PE O-18:1_22:5

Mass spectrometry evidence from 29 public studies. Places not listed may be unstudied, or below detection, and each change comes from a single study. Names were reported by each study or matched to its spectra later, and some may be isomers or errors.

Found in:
- blood plasma (Homo sapiens); 2 studies
- left ventricle (Homo sapiens); 2 studies
- PANC-1 cells (Homo sapiens); 2 studies
- liver (Mus musculus); 2 studies
- white adipose tissue (Mus musculus); 2 studies
- blood plasma (Rattus norvegicus); 2 studies
- skeletal muscle (Danio rerio); 1 study
- tongue (Homo sapiens); 1 study
- A375 cells (Homo sapiens); 1 study
- A549 cells (Homo sapiens); 1 study
- A549 cells (Homo sapiens with Rickettsia parkeri); 1 study
- MIA PaCa-2 cells (Homo sapiens); 1 study
- blood (Homo sapiens); 1 study
- RCC4 cells (Homo sapiens); 1 study
- C2C12 cells (Mus musculus); 1 study
- adrenal gland (Mus musculus); 1 study
- brain (Mus musculus); 1 study
- brown adipose tissue (Mus musculus); 1 study
- ear skin (Mus musculus); 1 study
- eye (Mus musculus); 1 study
- kidney (Mus musculus); 1 study
- skeletal muscle (Mus musculus); 1 study
- small intestine (Mus musculus); 1 study
- testis (Mus musculus); 1 study
- retina (Mus musculus); 1 study
- lung airways (Mus musculus); 1 study
- lung (Mus musculus); 1 study
- lung (Mus musculus with Mycobacterium tuberculosis); 1 study
- adipose tissue (Mus musculus); 1 study
- blood plasma (Mus musculus); 1 study
- heart (Mus musculus); 1 study
- CD8+ T cells (Mus musculus); 1 study
- bone marrow-derived macrophages (Mus musculus); 1 study
- blood serum (Rattus norvegicus); 1 study
- hippocampus (Rattus norvegicus); 1 study
- gastrocnemius muscle (Rattus norvegicus); 1 study
- heart (Rattus norvegicus); 1 study
- kidney (Rattus norvegicus); 1 study
- lung (Rattus norvegicus); 1 study
- liver (Rattus norvegicus); 1 study
- brown adipose tissue (Rattus norvegicus); 1 study
- white adipose tissue (Rattus norvegicus); 1 study

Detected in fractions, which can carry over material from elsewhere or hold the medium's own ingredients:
- skeletal muscle, mitochondria (Mus musculus); 1 study

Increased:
- human A375 melanoma cells | ranolazine vs no ranolazine, in vemurafenib-resistant cells | 2.4-fold (n=4)
- blood plasma of B16F10 melanoma-bearing C57BL/6 mice | SCD inhibitor CAY10566 vs vehicle, both on low oleic acid diet | 1.5-fold (n=6)
- blood plasma of rats fed a high-fat diet vs blood plasma of rats fed a low-fat control diet | high-fat diet vs low-fat control diet, before meal | 2.9-fold (n=10)
- blood plasma of rats fed a high-fat diet vs blood plasma of rats fed a low-fat control diet | high-fat diet vs low-fat control diet, after meal | 2.6-fold (n=10)
- brain of 8-10 week old male C57BL/6J mice | Fads2 knockout vs wild type | 2-fold (n=3)
- brown adipose tissue of 8-10 week old male C57BL/6J mice | Fads2 knockout vs wild type | 1.9-fold (n=3)
- eye of 8-10 week old male C57BL/6J mice | Fads2 knockout vs wild type | 1.6-fold (n=3)
- kidney of 8-10 week old male C57BL/6J mice | Fads2 knockout vs wild type | 2.1-fold (n=3)
- skeletal muscle of 8-10 week old male C57BL/6J mice | Fads2 knockout vs wild type | 2.3-fold (n=3)

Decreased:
- human Panc1 pancreatic ductal adenocarcinoma cells | gemcitabine-resistant vs control | 5.4-fold (n=3)
- primary human subcutaneous white preadipocytes expanded in culture and differentiated into adipocytes | 3 days after induction of differentiation vs preadipocytes | 1.9-fold (n=3)
- testis of 8-10 week old male C57BL/6J mice | Fads2 knockout vs wild type | 4.1-fold (n=3)